**Homo sapiens PFKL ATP-dependent 6-phosphofructokinase, liver type [P17858] (entries 1 to 295 of 1180)**

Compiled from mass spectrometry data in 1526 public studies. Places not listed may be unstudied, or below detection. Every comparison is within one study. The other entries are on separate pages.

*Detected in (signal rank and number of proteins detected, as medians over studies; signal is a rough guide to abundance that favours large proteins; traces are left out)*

- patient-derived tumoroids [#95 of 6600 (1 study)]
- intestinal epithelial cell monolayers [#120 of 5500 (1 study)]
- prostate cancer organoids [#140 of 7100 (1 study)]
- SET-2 cells [#150 of 5900 (1 study)]
- iris [#100 of 2800 (1 study)]
- bone marrow-derived mesenchymal stromal cells [#55 of 650 (1 study)]
- ME-1 cells [#170 of 5800 (1 study)]
- lens [#67 of 880 (2 studies, 63 to 71)]
- UT-7 cells [#180 of 5900 (1 study)]
- pleura [#170 of 5500 (1 study)]
- enteroids [#200 of 6300 (1 study)]
- articular chondrocytes [#220 of 7200 (1 study)]
- cartilage chondrocytes [#150 of 3100 (1 study)]
- retinal pigment epithelium [#240 of 7100 (1 study)]
- GSC456 glioblastoma stem cells [#260 of 7000 (1 study)]
- memory T cells [#240 of 5500 (1 study)]
- bone marrow stromal stem cells [#190 of 3700 (1 study)]
- LS180 cells [#350 of 11000 (1 study)]
- decidua [#140 of 1900 (1 study)]
- kidney tubulointerstitium [#280 of 6800 (1 study)]
- internal thoracic artery endothelial cells [#180 of 3000 (1 study)]
- liver sinusoidal endothelial cells [#280 of 6800 (1 study)]
- jejunal enteroids [#280 of 6700 (1 study)]
- ACH-3P cells [#180 of 2600 (1 study)]
- premotor cortex [#220 of 3700 (1 study)]
- GP2d cells [#290 of 6200 (1 study)]
- endothelial cells [#240 of 4300 (1 study)]
- iPSC-derived astrocytes (Homo sapiens with JC polyomavirus) [#320 of 7600 (1 study)]
- naive T cells [#280 of 5400 (1 study)]
- regulatory T cells [#210 of 3100 (1 study)]
- intestinal organoid monolayers (Homo sapiens with microbial community) [#310 of 6300 (1 study)]
- trophectoderm-like cells [#360 of 8600 (1 study)]
- Mono-Mac-6 cells [#300 of 6000 (1 study)]
- entorhinal cortex [#270 of 4800 (1 study)]
- oocytes [#180 of 1900 (1 study)]
- CD34+ hematopoietic stem/progenitor cells [#340 of 7000 (1 study)]
- COR-L24 cells [#380 of 8500 (1 study)]
- CA1 region of hippocampus [#300 of 5300 (1 study)]
- UPMM2 cells [#230 of 3000 (1 study)]
- urothelial tumoroids [#260 of 3800 (1 study)]
- kidney tubules [#300 of 5000 (1 study)]
- MM6 cells [#330 of 5900 (1 study)]
- urothelial tumor cells [#260 of 3700 (1 study)]
- conventional CD4+ T cells [#240 of 3000 (1 study)]
- NCI-H660 cells [#440 of 9500 (1 study)]
- cartilage [#110 of 620 (1 study)]
- placenta barrier model [#380 of 7000 (1 study)]
- small intestine epithelium [#140 of 890 (1 study)]
- retina [#290 of 4100 (2 studies, 190 to 390)]
- testis [#290 of 3900 (2 studies, 96 to 480)]
- Kasumi-1 cells [#310 of 4500 (3 studies, 260 to 610)]
- tubulointerstitium [#170 of 1300 (1 study)]
- SNU-423 cells [#380 of 6600 (1 study)]
- KG-1 cells [#360 of 6000 (1 study)]
- intervertebral disc [#180 of 1400 (1 study)]
- colon organoids [#270 of 3300 (3 studies, 160 to 590)]
- CD4+CCR6+ T cells [#330 of 5000 (1 study)]
- SIG-M5 cells [#360 of 5800 (1 study)]
- UPMM3 cells [#270 of 3200 (1 study)]
- anterior lens capsule [#360 of 5500 (1 study)]
- OCI-Ly1 cells [#430 of 7900 (1 study)]
- RS4;11 cells [#370 of 5800 (1 study)]
- monocytes (Homo sapiens with Zika virus) [#260 of 2800 (1 study)]
- SEM cells [#450 of 8100 (1 study)]
- BJ fibroblasts [#250 of 2500 (1 study)]
- mature monocyte-derived dendritic cells (Homo sapiens with human herpesvirus 1) [#310 of 3800 (1 study)]
- monocyte-derived mature dendritic cells [#320 of 3900 (1 study)]
- choroid plexus organoids [#400 of 6300 (1 study)]
- endometrium [#330 of 4000 (1 study)]
- metastatic pancreatic ductal adenocarcinoma tumor [#440 of 7000 (1 study)]
- cancer-associated fibroblasts [#430 of 6700 (2 studies, 380 to 480)]
- naive B cells [#300 of 3300 (2 studies, 280 to 320)]
- lung tumor [#360 of 4700 (5 studies, 300 to 840)]
- MCF7-TR cells [#300 of 3100 (1 study)]
- ovarian carcinoma [#350 of 4400 (1 study)]
- perirhinal cortex [#370 of 4900 (1 study)]
- monocyte-derived mature dendritic cells (Homo sapiens with Human alphaherpesvirus 2) [#330 of 3900 (1 study)]
- cortical organoids [#370 of 4900 (4 studies, 160 to 480)]
- peripheral blood mononuclear cells [#410 of 5900 (5 studies, 330 to 1200)]
- blood neutrophils [#330 of 3800 (9 studies, middle half 310 to 670)]
- lymphoblastoid cells [#330 of 3600 (2 studies, 320 to 340)]
- ML-2 cells [#420 of 5800 (1 study)]
- intervertebral disc (Homo sapiens with Mycobacterium tuberculosis) [#200 of 1400 (1 study)]
- LNCaP AI cells [#450 of 6700 (1 study)]
- glioblastoma tumor [#310 of 3100 (1 study)]
- paraganglioma [#320 of 3500 (1 study)]
- monocyte-derived mature dendritic cells (Homo sapiens with Human alphaherpesvirus 1) [#350 of 3900 (1 study)]
- gastric tumor tissue immune cells [#220 of 1600 (1 study)]
- iPSC-derived dopaminergic neurons [#520 of 8800 (1 study)]
- pancreatic neuroendocrine neoplasm [#470 of 7000 (1 study)]
- myospheres [#280 of 2500 (1 study)]
- skin tumor [#460 of 6500 (1 study)]
- jejunal mucosa [#460 of 6400 (1 study)]
- mature monocyte-derived dendritic cells [#350 of 3800 (1 study)]
- PLB-985 cells [#440 of 5900 (1 study)]
- lung microvascular endothelial cells [#400 of 4600 (1 study)]
- Hep3B2.1-7 cells [#480 of 6600 (1 study)]
- HL-60 cells [#370 of 3800 (5 studies, 230 to 920)]
- OCI-AML3 cells [#390 of 4300 (3 studies, 350 to 530)]
- MCF7 and T47D cells [#510 of 7400 (1 study)]
- CD3+ T cells [#330 of 3100 (1 study)]
- SKM-1 cells [#460 of 6000 (1 study)]
- HEL92.1.7 cells [#460 of 5800 (1 study)]
- chronic lymphocytic leukemia cells [#370 of 3800 (3 studies, 140 to 400)]
- amnion [#280 of 2100 (1 study)]
- peripheral blood AML blasts [#450 of 5500 (1 study)]
- UPMD2 cells [#340 of 3200 (1 study)]
- osteoblasts [#510 of 7100 (1 study)]
- AML blasts [#480 of 5800 (2 studies, 430 to 520)]
- differentiated neural progenitor cells [#480 of 5900 (1 study)]
- kidney cortex [#350 of 3100 (3 studies, 110 to 380)]
- organotypic epidermis [#520 of 6700 (1 study)]
- LM3 cells [#460 of 5300 (1 study)]
- sonicate fluid [#340 of 2700 (1 study)]
- SW1463 cells [#600 of 8600 (1 study)]
- colon mucosa [#390 of 3700 (4 studies, 310 to 470)]
- ARPE-19 cells [#520 of 6600 (2 studies, 520 to 530)]
- acute myeloid leukemia cells [#420 of 4300 (1 study)]
- EOL-1 cells [#500 of 5900 (1 study)]
- 3D bone model [#380 of 3300 (1 study)]
- LP-1 cells [#590 of 8100 (1 study)]
- MV4-11 cells [#520 of 6300 (6 studies, 320 to 940)]
- BxPC-3 cells [#380 of 3300 (3 studies, 370 to 1200)]
- CD34+ bone marrow cells [#420 of 4100 (1 study)]
- blood outgrowth endothelial cells [#600 of 8300 (1 study)]
- NALM-6 cells [#600 of 8100 (1 study)]
- ovarian tumor [#570 of 7300 (3 studies, 340 to 1100)]
- SK-BR-3 cells [#500 of 5600 (3 studies, 360 to 840)]
- induced regulatory T cells [#390 of 3500 (1 study)]
- OCI-AML5 cells [#510 of 5900 (1 study)]
- KG-1a cells [#520 of 6000 (1 study)]
- colorectal tumor [#430 of 4000 (5 studies, 350 to 1200)]
- U1 cells (Homo sapiens with Human immunodeficiency virus 1) [#540 of 6400 (1 study)]
- synovial fibroblasts [#520 of 6000 (1 study)]
- temporal lobe [#420 of 3800 (1 study)]
- hepatic stellate cells [#540 of 6400 (1 study)]
- SiHa cells [#260 of 1400 (1 study)]
- naive pluripotent stem cells [#450 of 4300 (1 study)]
- iPSC-derived microglia [#480 of 4800 (4 studies, 270 to 590)]
- tumor [#540 of 6200 (1 study)]
- peripheral blood leukemia cells [#520 of 5600 (3 studies, 430 to 540)]
- hepatocytes [#410 of 3500 (7 studies, 140 to 780)]
- brain [#470 of 4700 (5 studies, 400 to 1100)]
- skeletal muscle fibers [#310 of 2000 (5 studies, 110 to 1900)]
- type 1 skeletal muscle fibers [#300 of 1900 (1 study)]
- MDA-MB-468 cells [#520 of 5600 (5 studies, 400 to 920)]
- temporal cortex [#480 of 4800 (2 studies, 420 to 540)]
- osteosarcoma cells [#590 of 7100 (1 study)]
- metastatic tumor [#320 of 2100 (1 study)]
- SD-1 cells [#540 of 5700 (1 study)]
- melanoma [#610 of 7300 (3 studies, 570 to 1200)]
- ileum [#420 of 3500 (1 study)]
- meibomian gland carcinoma cells [#440 of 3800 (1 study)]
- THP-1 macrophages (Homo sapiens with Vaccinia virus) [#610 of 7200 (1 study)]
- placental villi [#410 of 3200 (1 study)]
- iPSC-derived cortical neurons [#530 of 5500 (2 studies, 460 to 600)]
- jejunal enterocytes [#570 of 6200 (1 study)]
- MRC-5 cells (Homo sapiens with Simian adenovirus Y25 with Severe acute respiratory syndrome coronavirus 2) [#560 of 5900 (1 study)]
- lentoid bodies [#670 of 8700 (1 study)]
- kidney tubular epithelial cells [#690 of 9200 (1 study)]
- gastric tumor tissue [#280 of 1500 (1 study)]
- HFFF-TERT fibroblasts [#610 of 6900 (2 studies, 600 to 620)]
- bronchial epithelial cells (Homo sapiens with Severe acute respiratory syndrome-related coronavirus) [#540 of 5400 (1 study)]
- colorectal cancer organoids [#500 of 4600 (4 studies, 290 to 810)]
- germinal vesicle oocytes [#570 of 6000 (1 study)]
- HFFF-TERT fibroblasts (Homo sapiens with Vaccinia virus) [#610 of 6900 (2 studies, 600 to 630)]
- 2-cell embryo [#580 of 6100 (1 study)]
- neutrophils [#410 of 3100 (4 studies, 320 to 640)]
- PC-3 cells [#560 of 5800 (10 studies, middle half 410 to 660)]
- MM.1S cells [#540 of 5400 (7 studies, 430 to 680)]
- parietal cortex [#450 of 3700 (1 study)]
- colon goblet cells [#610 of 6800 (1 study)]
- mature monocyte-derived dendritic cells (Homo sapiens with human herpesvirus 2) [#460 of 3800 (1 study)]
- MCF7 cells [#480 of 4200 (37 studies, middle half 320 to 630)]
- prostate tumor xenograft [#290 of 1500 (1 study)]
- SaOS-2 cells [#540 of 5400 (2 studies, 200 to 890)]
- pancreatic tumor [#530 of 5100 (4 studies, 430 to 660)]
- reticulocytes [#250 of 1200 (1 study)]
- lymphoma cell lines [#710 of 9100 (1 study)]
- DAOY cells [#580 of 5900 (2 studies, 500 to 660)]
- liver [#510 of 4700 (21 studies, middle half 360 to 750)]
- macrophages [#450 of 3600 (2 studies, 420 to 490)]
- cardiac endothelial cells [#690 of 8400 (1 study)]
- pluripotent stem cell-derived neurons [#480 of 4100 (1 study)]
- PeTa cells [#460 of 3700 (1 study)]
- liver endothelial cells [#700 of 8400 (1 study)]
- endometrial organoids [#250 of 1100 (1 study)]
- pericytes [#610 of 6500 (1 study)]
- cerebral organoids [#560 of 5400 (9 studies, middle half 540 to 670)]
- bone marrow mesenchymal stem cells [#570 of 5500 (2 studies, 430 to 700)]
- gastric tumor stroma [#300 of 1500 (1 study)]
- blood [#240 of 950 (3 studies, 98 to 570)]
- Merkel cell carcinoma xenograft tumor (Homo sapiens with Mus musculus) [#790 of 11000 (1 study)]
- skeletal muscle [#380 of 2400 (13 studies, middle half 240 to 790)]
- synovial membrane [#640 of 7000 (1 study)]
- iPSC-derived cardiac cells [#640 of 6800 (1 study)]
- KM12C cells [#640 of 6800 (1 study)]
- JeKo-1 cells [#580 of 5500 (1 study)]
- B-ALL cells [#330 of 1800 (1 study)]
- H1299 cells [#660 of 7300 (3 studies, 520 to 1600)]
- iPSC-derived midbrain progenitor cells [#640 of 6700 (1 study)]
- medulloblastoma [#680 of 7700 (2 studies, 640 to 730)]
- AML cells [#600 of 5800 (4 studies, 340 to 830)]
- amygdala [#320 of 1700 (1 study)]
- Ewing sarcoma xenograft tumors (Homo sapiens with Mus musculus) [#580 of 5600 (1 study)]
- OPM-2 cells [#710 of 8100 (1 study)]
- monocyte-derived dendritic cells [#360 of 2100 (1 study)]
- small airway [#400 of 2600 (1 study)]
- epithelium overlying fibroblastic foci [#400 of 2500 (1 study)]
- iPSC-derived macrophages [#530 of 4500 (4 studies, 320 to 860)]
- HepAD38 cells [#530 of 4400 (1 study)]
- VCaP cells [#630 of 6300 (2 studies, 620 to 640)]
- dermal microvascular endothelial cells [#650 of 6700 (2 studies, 470 to 840)]
- B cells [#430 of 2900 (3 studies, 420 to 880)]
- placental villi (Homo sapiens with Zika virus) [#460 of 3200 (1 study)]
- hippocampus [#520 of 4100 (4 studies, 280 to 650)]
- breast tumor [#490 of 3700 (8 studies, middle half 420 to 600)]
- dental pulp stem cells [#530 of 4400 (1 study)]
- honeycomb cyst airway [#480 of 3500 (1 study)]
- skeletal muscle myotubes [#480 of 3400 (2 studies, 200 to 750)]
- pancreatic duct-like organoids [#580 of 5200 (2 studies, 570 to 600)]
- MIA PaCa-2 cells [#580 of 5000 (12 studies, middle half 520 to 970)]
- ascending colon [#390 of 2300 (1 study)]
- cytotrophoblast progenitor cells [#440 of 2900 (1 study)]
- lung endothelial cells [#760 of 8500 (1 study)]
- OCI-AML2 cells [#590 of 5200 (2 studies, 520 to 670)]
- myoblasts (Homo sapiens with Zika virus) [#470 of 3300 (1 study)]
- bronchial epithelial cells (Homo sapiens with Severe acute respiratory syndrome coronavirus 2) [#600 of 5400 (1 study)]
- hepatocyte spheroids [#470 of 3200 (3 studies, 180 to 740)]
- UMRC-2 cells [#400 of 2400 (1 study)]
- activated CD4+ T cells [#480 of 3400 (1 study)]
- kidney endothelial cells [#760 of 8500 (1 study)]
- skin organoid epidermis [#700 of 7100 (1 study)]
- white matter [#370 of 2000 (6 studies, 120 to 730)]
- LS174T cells [#570 of 4700 (2 studies, 500 to 640)]
- medulloblastoma tumor [#760 of 8300 (1 study)]
- T cells [#510 of 3700 (7 studies, 360 to 800)]
- cervical squamous cell carcinoma cells [#660 of 6300 (1 study)]
- BT-474 cells [#640 of 5800 (4 studies, 380 to 840)]
- LGG275 astrocytoma cells [#610 of 5300 (1 study)]
- U937 cells [#610 of 5400 (6 studies, 420 to 1100)]
- WaGa cells (Homo sapiens with Merkel cell polyomavirus) [#540 of 4200 (1 study)]
- iPSC-derived neural cells [#760 of 8300 (1 study)]
- brain organoids (Homo sapiens with Oropouche virus) [#610 of 5200 (1 study)]
- MOLM-13 cells [#590 of 4800 (4 studies, 360 to 1900)]
- midbrain organoids [#560 of 4400 (2 studies, 440 to 680)]
- iPSC-derived retinal pigment epithelium [#730 of 7600 (1 study)]
- fibroblasts (Homo sapiens with human cytomegalovirus) [#690 of 6600 (1 study)]
- adipocytes [#520 of 3700 (2 studies, 150 to 880)]
- H441 cells [#740 of 7700 (2 studies, 640 to 840)]
- OCI cells [#450 of 2900 (1 study)]
- heart [#500 of 3500 (4 studies, 340 to 700)]
- nasal epithelium ALI culture (Homo sapiens with Severe acute respiratory syndrome coronavirus 2) [#560 of 4300 (1 study)]
- MRC-5 cells [#500 of 3500 (3 studies, 410 to 1200)]
- kidney [#460 of 3000 (9 studies, middle half 230 to 640)]
- 3D intestinal model (Homo sapiens with Entamoeba histolytica) [#300 of 1200 (1 study)]
- THP-1 cells (Homo sapiens with Mycobacterium marinum) [#470 of 3100 (1 study)]
- urothelial cells [#740 of 7500 (1 study)]
- nasal epithelium ALI culture [#560 of 4300 (1 study)]
- intermediate monocytes [#550 of 4100 (1 study)]
- peripheral blood leukocytes [#540 of 4100 (1 study)]
- KM12L4a cells [#640 of 5600 (1 study)]
- red blood cells [#200 of 550 (7 studies, 130 to 320)]
- HUVEC-CS cells [#660 of 5900 (1 study)]
- low-density neutrophils [#490 of 3200 (1 study)]
- T-ALL cells [#750 of 7500 (1 study)]
- cultured cancer cells [#790 of 8300 (1 study)]
- SW1990 cells [#720 of 7000 (1 study)]
- AC16 cells [#700 of 6500 (2 studies, 480 to 920)]
- myoblasts [#450 of 2700 (2 studies, 420 to 480)]
- NB4 cells [#610 of 4900 (2 studies, 560 to 660)]
- KBM-7 cells [#760 of 7500 (1 study)]
- skin-derived mast cells [#560 of 4100 (1 study)]
- limbal epithelial stem cells [#560 of 4100 (1 study)]
- Caco-2 cells [#610 of 4900 (6 studies, 210 to 1400)]
- RPMI-8226 cells [#690 of 6200 (2 studies, 480 to 890)]
- iPSC-derived cardioids [#590 of 4600 (1 study)]
- BT-20 cells [#680 of 6000 (2 studies, 630 to 730)]
- urothelial cells (Homo sapiens with BK polyomavirus) [#760 of 7500 (1 study)]
- hESC-derived organoids [#740 of 7200 (1 study)]
- brain endothelial cells [#810 of 8500 (1 study)]
- PL-21 cells [#670 of 5700 (1 study)]
- LS1034 cells [#780 of 7900 (1 study)]
- giant cell tumor of bone cells [#750 of 7000 (1 study)]
- mammary xenograft tumor (Homo sapiens with Mus musculus) [#800 of 8100 (1 study)]
- Ewing sarcoma cells [#760 of 7300 (1 study)]
- type 2 skeletal muscle fibers [#390 of 1900 (1 study)]
- platelets [#500 of 3100 (7 studies, 340 to 710)]
- SW1710 cells [#450 of 2500 (1 study)]
- glioma stem cells [#760 of 7000 (3 studies, 580 to 1100)]
- microglia [#770 of 7200 (1 study)]
- endothelial colony forming cells [#820 of 8300 (1 study)]
- C-28/I2 cells [#560 of 3800 (1 study)]
- H1792 cells [#490 of 2900 (1 study)]
- medulla oblongata [#490 of 2900 (1 study)]